UPF0649 protein C1442.02 (SPCC1442.02), Schizosaccharomyces pombe

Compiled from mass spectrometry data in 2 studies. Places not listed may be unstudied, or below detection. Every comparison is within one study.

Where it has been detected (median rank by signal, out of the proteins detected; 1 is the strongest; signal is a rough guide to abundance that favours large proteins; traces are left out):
- cultured cells — rank 2400 of 3600 (1 study)

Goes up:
- Schizosaccharomyces pombe whole-cell lysates; phosphate-free medium for 8 h vs before starvation: 1.3-fold
- Schizosaccharomyces pombe whole-cell lysates; phosphate-free medium for 12 h vs before starvation: 1.4-fold
- Schizosaccharomyces pombe whole-cell lysates; phosphate-free medium for 24 h vs before starvation: 1.7-fold